# Macaca mulatta Serine/threonine-protein phosphatase (PPP3CA)

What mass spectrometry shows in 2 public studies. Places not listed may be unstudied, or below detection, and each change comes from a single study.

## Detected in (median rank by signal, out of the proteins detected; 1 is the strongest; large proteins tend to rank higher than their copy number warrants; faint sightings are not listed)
- superior temporal gyrus: no. 77 of 6000 (1 study)
- hippocampus: no. 76 of 5800 (1 study)
- supramarginal gyrus: no. 81 of 6200 (1 study)
- frontal pole: no. 88 of 6000 (1 study)
- hypothalamus: no. 170 of 6100 (1 study)
- entorhinal cortex: no. 140 of 1300 (1 study)
- primary visual cortex: no. 130 of 1200 (1 study)
- dorsolateral prefrontal cortex: no. 160 of 1100 (1 study)
- spleen: no. 1100 of 6400 (1 study)
- lung: no. 1100 of 6200 (1 study)
- skeletal muscle: no. 720 of 2000 (1 study)
- stomach: no. 1300 of 6600 (1 study)
- pancreas: no. 1200 of 5300 (1 study)
- pituitary gland: no. 1400 of 7200 (1 study)
- fallopian tube: no. 1400 of 6400 (1 study)
- ovary: no. 1200 of 4400 (1 study)
- duodenum: no. 1400 of 5900 (1 study)
- adrenal gland: no. 1600 of 7100 (1 study)
- cecum: no. 1600 of 6500 (1 study)
- thymus: no. 1700 of 6800 (1 study)
- uterus: no. 1500 of 4800 (1 study)
- ileocecum: no. 1600 of 5300 (1 study)
- thyroid gland: no. 1500 of 5000 (1 study)
- facial skin: no. 1300 of 3400 (1 study)
- carotid artery: no. 1500 of 4500 (1 study)
- aortic arch: no. 1600 of 4800 (1 study)
- femoral vein: no. 1300 of 3300 (1 study)
- kidney: no. 2300 of 5900 (1 study)
- femoral artery: no. 1800 of 3500 (1 study)
- liver: no. 2400 of 4900 (1 study)